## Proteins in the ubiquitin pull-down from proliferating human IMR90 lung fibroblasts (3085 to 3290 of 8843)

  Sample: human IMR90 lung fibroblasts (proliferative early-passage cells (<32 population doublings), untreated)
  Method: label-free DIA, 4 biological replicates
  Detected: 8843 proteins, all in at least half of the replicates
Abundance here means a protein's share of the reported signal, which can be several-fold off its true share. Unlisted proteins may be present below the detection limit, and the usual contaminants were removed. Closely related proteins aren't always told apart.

Focal adhesion kinase 1 (PTK2) [E7ESA6]: 34 ppm; Hepatocyte growth factor activator serine protease (HGFAC) [Q04756]: 34 ppm; Small ribosomal subunit protein uS2m (MRPS2) [Q9Y399]: 34 ppm; Striatin-3 (STRN3) [Q13033]: 34 ppm; Raftlin (RFTN1) [Q14699]: 34 ppm; SLIT-ROBO Rho GTPase-activating protein 1 (SRGAP1) [Q7Z6B7]: 34 ppm; BCL2/adenovirus E1B 19 kDa protein-interacting protein 2 (BNIP2) [Q12982]: 34 ppm; Large ribosomal subunit protein bL20m (MRPL20) [Q9BYC9]: 34 ppm; Polypeptide N-acetylgalactosaminyltransferase 5 (GALNT5) [Q7Z7M9]: 34 ppm; Methionine-R-sulfoxide reductase B2, mitochondrial (MSRB2) [Q9Y3D2]: 34 ppm; Large ribosomal subunit protein bL17m (MRPL17) [Q9NRX2]: 34 ppm; THUMP domain-containing protein 1 (THUMPD1) [Q9NXG2]: 34 ppm; Regulator of nonsense transcripts 2 (UPF2) [Q9HAU5]: 33 ppm; TRAF family member-associated NF-kappa-B activator (TANK) [Q92844]: 33 ppm; Protein FAM50B (FAM50B) [Q9Y247]: 33 ppm; Splicing factor 3B subunit 5 (SF3B5) [Q9BWJ5]: 33 ppm; WD repeat-containing protein 18 (WDR18) [Q9BV38]: 33 ppm; Pre-mRNA-processing factor 6 (PRPF6) [O94906]: 33 ppm; Transportin-2 (TNPO2) [O14787]: 33 ppm; Cleavage stimulation factor subunit 2 (CSTF2) [P33240]: 33 ppm; HEAT repeat-containing protein 1 (HEATR1) [Q9H583]: 33 ppm; V-type proton ATPase subunit F (ATP6V1F) [Q16864]: 33 ppm; Myeloid leukemia factor 2 (MLF2) [Q15773]: 33 ppm; Glutathione S-transferase C-terminal domain-containing protein (GSTCD) [Q8NEC7]: 33 ppm; Regulation of nuclear pre-mRNA domain-containing protein 1B (RPRD1B) [Q9NQG5]: 33 ppm; Sigma intracellular receptor 2 (TMEM97) [Q5BJF2]: 33 ppm; Splicing factor 45 (RBM17) [Q96I25]: 33 ppm; Spliceosome associated factor 3, U4/U6 recycling protein (SART3) [A0A499FI31]: 33 ppm; Synaptosomal-associated protein 23 (SNAP23) [O00161]: 33 ppm.
EVI5-like protein (EVI5L) [Q96CN4]: 33 ppm; Keratin, type II cytoskeletal 7 (KRT7) [P08729]: 33 ppm; Mitogen-activated protein kinase kinase kinase kinase 5 (MAP4K5) [Q9Y4K4]: 33 ppm; WD repeat and FYVE domain-containing protein 1 (WDFY1) [Q8IWB7]: 33 ppm; SCY1-like protein 2 (SCYL2) [Q6P3W7]: 33 ppm; Acireductone dioxygenase (ADI1) [Q9BV57]: 33 ppm; Paired amphipathic helix protein Sin3a (SIN3A) [Q96ST3]: 33 ppm; Cationic amino acid transporter 2 (SLC7A2) [P52569]: 33 ppm; Zinc finger protein 532 (ZNF532) [Q9HCE3]: 33 ppm; Nuclear autoantigen Sp-100 (SP100) [P23497]: 33 ppm; Exocyst complex component 4 (EXOC4) [Q96A65]: 33 ppm; Jupiter microtubule associated homolog 2 (JPT2) [Q9H910]: 33 ppm; Protein OS-9 (OS9) [Q13438]: 33 ppm; Adenylate kinase isoenzyme 6 (AK6) [Q9Y3D8]: 33 ppm; Ras-related protein Rab-24 (RAB24) [Q969Q5]: 33 ppm; Integrator complex assembly factor BRAT1 (BRAT1) [Q6PJG6]: 33 ppm; Protein diaphanous homolog 3 (DIAPH3) [Q9NSV4]: 33 ppm; SH3 domain-containing protein 19 (SH3D19) [A0A0U1RQE4]: 33 ppm; Pre-mRNA-splicing factor 38B (PRPF38B) [Q5VTL8]: 33 ppm; DNA-directed RNA polymerases I, II, and III subunit RPABC3 (POLR2H) [P52434]: 33 ppm; Secretory carrier-associated membrane protein 4 (SCAMP4) [Q969E2]: 33 ppm; Intersectin-1 (ITSN1) [Q15811]: 33 ppm; LIM and senescent cell antigen-like-containing domain protein 2 (LIMS2) [Q7Z4I7]: 33 ppm; Syntaxin-binding protein 4 (STXBP4) [Q6ZWJ1]: 33 ppm; Ras-related protein Rab-22A (RAB22A) [Q9UL26]: 33 ppm; Zinc finger protein 629 (ZNF629) [Q9UEG4]: 33 ppm; Elongation factor Ts, mitochondrial (TSFM) [P43897]: 33 ppm; CTTNBP2 N-terminal-like protein (CTTNBP2NL) [Q9P2B4]: 33 ppm; Vasorin (VASN) [Q6EMK4]: 33 ppm.
Rho GTPase-activating protein 18 (ARHGAP18) [Q8N392]: 33 ppm; Coiled-coil domain-containing protein 91 (CCDC91) [Q7Z6B0]: 33 ppm; Activating signal cointegrator 1 complex subunit 2 (ASCC2) [Q9H1I8]: 33 ppm; Guanylate kinase (GUK1) [Q16774]: 33 ppm; N-acetylgalactosaminyltransferase 7 (GALNT7) [Q86SF2]: 33 ppm; Tax1-binding protein 1 (TAX1BP1) [Q86VP1]: 33 ppm; FERM, ARHGEF and pleckstrin domain-containing protein 1 (FARP1) [Q9Y4F1]: 33 ppm; Transcription initiation factor IIA subunit 2 (GTF2A2) [P52657]: 33 ppm; Rho-related GTP-binding protein RhoC (RHOC) [P08134]: 33 ppm; Receptor-type tyrosine-protein phosphatase F (PTPRF) [P10586]: 33 ppm; Transmembrane protein 59 (TMEM59) [Q9BXS4]: 33 ppm; Thiosulfate sulfurtransferase (TST) [Q16762]: 33 ppm; THO complex subunit 3 (THOC3) [Q96J01]: 33 ppm; Protein disulfide-isomerase A5 (PDIA5) [Q14554]: 33 ppm; ER membrane protein complex subunit 8 (EMC8) [O43402]: 33 ppm; Exocyst complex component 5 (EXOC5) [O00471]: 33 ppm; (E3-independent) E2 ubiquitin-conjugating enzyme (UBE2O) [Q9C0C9]: 33 ppm; UBX domain-containing protein 4 (UBXN4) [Q92575]: 33 ppm; Golgi-associated PDZ and coiled-coil motif-containing protein (GOPC) [Q9HD26]: 33 ppm; Vitamin K epoxide reductase complex subunit 1 (VKORC1) [Q9BQB6]: 33 ppm; tRNA methyltransferase 10 homolog C (TRMT10C) [Q7L0Y3]: 33 ppm; Protein O-mannosyl-transferase TMTC3 (TMTC3) [Q6ZXV5]: 32 ppm; MICOS complex subunit MIC27 (APOOL) [Q6UXV4]: 32 ppm; Pleckstrin homology-like domain family A member 1 (PHLDA1) [Q8WV24]: 32 ppm; HCG2039996 (PPAN-P2RY11) [A0A0B4J1V8]: 32 ppm; RRP15-like protein (RRP15) [Q9Y3B9]: 32 ppm; Transcriptional enhancer factor TEF-1 (TEAD1) [P28347]: 32 ppm; Angio-associated migratory cell protein (AAMP) [Q13685]: 32 ppm; Oncostatin-M-specific receptor subunit beta (OSMR) [Q99650]: 32 ppm.
TATA element modulatory factor (TMF1) [P82094]: 32 ppm; Small glutamine-rich tetratricopeptide repeat-containing protein beta (SGTB) [Q96EQ0]: 32 ppm; DCC-interacting protein 13-alpha (APPL1) [Q9UKG1]: 32 ppm; Procollagen C-endopeptidase enhancer 1 (PCOLCE) [Q15113]: 32 ppm; Nucleolar protein 11 (NOL11) [Q9H8H0]: 32 ppm; Coiled-coil domain-containing protein 22 (CCDC22) [O60826]: 32 ppm; Apolipoprotein L2 (APOL2) [Q9BQE5]: 32 ppm; Protein MON2 homolog (MON2) [Q7Z3U7]: 32 ppm; Retinoid-inducible serine carboxypeptidase (SCPEP1) [Q9HB40]: 32 ppm; Mitochondrial inner membrane m-AAA protease component AFG3L2 (AFG3L2) [Q9Y4W6]: 32 ppm; SEC14-like protein 2 (SEC14L2) [O76054]: 32 ppm; Endothelial protein C receptor (PROCR) [Q9UNN8]: 32 ppm; Alkyldihydroxyacetonephosphate synthase, peroxisomal (AGPS) [O00116]: 32 ppm; Serpin B9 (SERPINB9) [P50453]: 32 ppm; HLA class I histocompatibility antigen, B alpha chain (HLA-B) [P01889]: 32 ppm; B-cell receptor-associated protein 29 (BCAP29) [Q9UHQ4]: 32 ppm; Sphingomyelin phosphodiesterase 4 (SMPD4) [Q9NXE4]: 32 ppm; Sialin (SLC17A5) [Q9NRA2]: 32 ppm; Survival motor neuron protein (SMN1) [Q16637]: 32 ppm; Probable cysteine--tRNA ligase, mitochondrial (CARS2) [Q9HA77]: 32 ppm; SWI/SNF-related matrix-associated actin-dependent regulator of chromatin subfamily A containing DEAD/H box 1 (SMARCAD1) [Q9H4L7]: 32 ppm; Glycosyltransferase 8 domain-containing protein 1 (GLT8D1) [Q68CQ7]: 32 ppm; Pumilio homolog 1 (PUM1) [Q14671]: 32 ppm; Sodium- and chloride-dependent taurine transporter (SLC6A6) [P31641]: 32 ppm; Sorting nexin-4 (SNX4) [O95219]: 32 ppm; Mas-related G-protein coupled receptor member F (MRGPRF) [Q96AM1]: 32 ppm; Zinc finger RNA-binding protein (ZFR) [Q96KR1]: 32 ppm; Heat shock protein beta-8 (HSPB8) [Q9UJY1]: 32 ppm; TBC1 domain family member 15 (TBC1D15) [Q8TC07]: 32 ppm.
Leucyl-cystinyl aminopeptidase (LNPEP) [Q9UIQ6]: 32 ppm; DNA-directed RNA polymerases I, II, and III subunit RPABC5 (POLR2L) [P62875]: 32 ppm; Ubiquitin-conjugating enzyme E2 R2 (UBE2R2) [Q712K3]: 32 ppm; Transmembrane protein 126A (TMEM126A) [Q9H061]: 32 ppm; Glutamate-rich WD repeat-containing protein 1 (GRWD1) [Q9BQ67]: 32 ppm; NFU1 iron-sulfur cluster scaffold homolog, mitochondrial (NFU1) [Q9UMS0]: 32 ppm; PCI domain-containing protein 2 (PCID2) [Q5JVF3]: 32 ppm; RAF proto-oncogene serine/threonine-protein kinase (RAF1) [P04049]: 32 ppm; DNA damage-binding protein 2 (DDB2) [Q92466]: 32 ppm; CYFIP-related Rac1 interactor B (CYRIB) [Q9NUQ9]: 32 ppm; D-beta-hydroxybutyrate dehydrogenase, mitochondrial (BDH1) [Q02338]: 32 ppm; Serine/threonine-protein phosphatase 2A 65 kDa regulatory subunit A beta isoform (PPP2R1B) [P30154]: 32 ppm; Dolichyl-diphosphooligosaccharide--protein glycosyltransferase subunit TUSC3 (TUSC3) [Q13454]: 32 ppm; Translation initiation factor eIF2B subunit beta (EIF2B2) [P49770]: 32 ppm; T-cell immunomodulatory protein (ITFG1) [Q8TB96]: 32 ppm; Armadillo repeat-containing protein 6 (ARMC6) [Q6NXE6]: 32 ppm; Thymosin beta-10 (TMSB10) [P63313]: 32 ppm; Semaphorin-7A (SEMA7A) [O75326]: 32 ppm; Translation initiation factor eIF2B subunit delta (EIF2B4) [Q9UI10]: 32 ppm; Nuclear pore complex protein Nup85 (NUP85) [Q9BW27]: 32 ppm; Large ribosomal subunit protein mL43 (MRPL43) [Q8N983]: 32 ppm; Hydroxyacylglutathione hydrolase, mitochondrial (HAGH) [Q16775]: 32 ppm; Cytochrome b-c1 complex subunit 9 (UQCR10) [Q9UDW1]: 32 ppm; TSC22 domain family protein 4 (TSC22D4) [Q9Y3Q8]: 32 ppm; RNA polymerase II-associated protein 1 (RPAP1) [Q9BWH6]: 32 ppm; G1/S-specific cyclin-D1 (CCND1) [P24385]: 32 ppm; Uracil phosphoribosyltransferase homolog (UPRT) [Q96BW1]: 32 ppm; Choline transporter-like protein 2 (SLC44A2) [Q8IWA5]: 32 ppm; Trafficking protein particle complex subunit 5 (TRAPPC5) [Q8IUR0]: 32 ppm.
Interleukin-6 receptor subunit beta (IL6ST) [P40189]: 32 ppm; Transmembrane protein 205 (TMEM205) [Q6UW68]: 32 ppm; Inosine-5'-monophosphate dehydrogenase 1 (IMPDH1) [P20839]: 32 ppm; Exportin-4 (XPO4) [Q9C0E2]: 32 ppm; EH domain-binding protein 1-like protein 1 (EHBP1L1) [Q8N3D4]: 32 ppm; Small ribosomal subunit protein mS37 (CHCHD1) [Q96BP2]: 31 ppm; Palmitoyl-protein thioesterase ABHD10, mitochondrial (ABHD10) [Q9NUJ1]: 31 ppm; Rho-related GTP-binding protein RhoE (RND3) [P61587]: 31 ppm; Large ribosomal subunit protein mL45 (MRPL45) [Q9BRJ2]: 31 ppm; CGG triplet repeat-binding protein 1 (CGGBP1) [Q9UFW8]: 31 ppm; Methylthioribose-1-phosphate isomerase (MRI1) [Q9BV20]: 31 ppm; NADH dehydrogenase [ubiquinone] 1 beta subcomplex subunit 6 (NDUFB6) [O95139]: 31 ppm; Galactose mutarotase (GALM) [Q96C23]: 31 ppm; Bifunctional UDP-N-acetylglucosamine 2-epimerase/N-acetylmannosamine kinase (GNE) [Q9Y223]: 31 ppm; Regulator of microtubule dynamics protein 1 (RMDN1) [Q96DB5]: 31 ppm; Ubiquitin-related modifier 1 (URM1) [Q9BTM9]: 31 ppm; Mitochondrial import receptor subunit TOM7 homolog (TOMM7) [Q9P0U1]: 31 ppm; Collagen alpha-1(III) chain (COL3A1) [P02461]: 31 ppm; Nitric oxide synthase-interacting protein (NOSIP) [Q9Y314]: 31 ppm; Immunity-related GTPase family Q protein (IRGQ) [Q8WZA9]: 31 ppm; Cytochrome b-c1 complex subunit 8 (UQCRQ) [O14949]: 31 ppm; Sorting nexin-27 (SNX27) [Q96L92]: 31 ppm; Proline-rich protein PRCC (PRCC) [Q92733]: 31 ppm; E3 ubiquitin-protein ligase RNF181 (RNF181) [Q9P0P0]: 31 ppm; Protein ZNRD2 (ZNRD2) [O60232]: 31 ppm; Polypeptide N-acetylgalactosaminyltransferase 1 (GALNT1) [Q10472]: 31 ppm; SPRY domain-containing protein 7 (SPRYD7) [Q5W111]: 31 ppm; RB1-inducible coiled-coil protein 1 (RB1CC1) [Q8TDY2]: 31 ppm; Patatin-like phospholipase domain-containing protein 2 (PNPLA2) [Q96AD5]: 31 ppm.
Phosphatidylinositol-3,5-bisphosphate 3-phosphatase MTMR6 (MTMR6) [Q9Y217]: 31 ppm; Tyrosine-protein phosphatase non-receptor type substrate 1 (SIRPA) [P78324]: 31 ppm; Sharpin (SHARPIN) [Q9H0F6]: 31 ppm; Beta-galactosidase (GLB1) [P16278]: 31 ppm; Trinucleotide repeat-containing gene 6A protein (TNRC6A) [Q8NDV7]: 31 ppm; Pumilio homolog 3 (PUM3) [Q15397]: 31 ppm; Aldehyde dehydrogenase family 16 member A1 (ALDH16A1) [Q8IZ83]: 31 ppm; HLA class I histocompatibility antigen, alpha chain E (HLA-E) [P13747]: 31 ppm; Ran-binding protein 9 (RANBP9) [Q96S59]: 31 ppm; NudC domain-containing protein 2 (NUDCD2) [Q8WVJ2]: 31 ppm; Immediate early response 3-interacting protein 1 (IER3IP1) [Q9Y5U9]: 31 ppm; ATP-dependent RNA helicase SUPV3L1, mitochondrial (SUPV3L1) [Q8IYB8]: 31 ppm; SWI/SNF-related matrix-associated actin-dependent regulator of chromatin subfamily E member 1-related (HMG20B) [Q9P0W2]: 31 ppm; CDK5 regulatory subunit-associated protein 3 (CDK5RAP3) [Q96JB5]: 31 ppm; Histone H1.3 (H1-3) [P16402]: 31 ppm; Exosome complex component RRP4 (EXOSC2) [Q13868]: 31 ppm; Glioma pathogenesis-related protein 1 (GLIPR1) [P48060]: 31 ppm; Phosphatidylinositol 4,5-bisphosphate 3-kinase catalytic subunit delta isoform (PIK3CD) [O00329]: 31 ppm; GMP reductase 2 (GMPR2) [Q9P2T1]: 31 ppm; Kinesin-like protein KIF1C (KIF1C) [O43896]: 31 ppm; Gem-associated protein 5 (GEMIN5) [Q8TEQ6]: 31 ppm; Rho guanine nucleotide exchange factor 1 (ARHGEF1) [Q92888]: 31 ppm; OTU domain-containing protein 7B (OTUD7B) [Q6GQQ9]: 31 ppm; Ubiquitin carboxyl-terminal hydrolase isozyme L5 (UCHL5) [Q9Y5K5]: 31 ppm; DNA excision repair protein ERCC-5 (ERCC5) [P28715]: 30 ppm; Golgi phosphoprotein 3 (GOLPH3) [Q9H4A6]: 30 ppm; CTP synthase 2 (CTPS2) [Q9NRF8]: 30 ppm; Lys-63-specific deubiquitinase BRCC36 (BRCC3) [P46736]: 30 ppm; Cytosolic 5'-nucleotidase 3A (NT5C3A) [Q9H0P0]: 30 ppm.
SH3 and PX domain-containing protein 2A (SH3PXD2A) [Q5TCZ1]: 30 ppm; Piezo-type mechanosensitive ion channel component 1 (PIEZO1) [Q92508]: 30 ppm; Hydroxysteroid dehydrogenase-like protein 2 (HSDL2) [Q6YN16]: 30 ppm.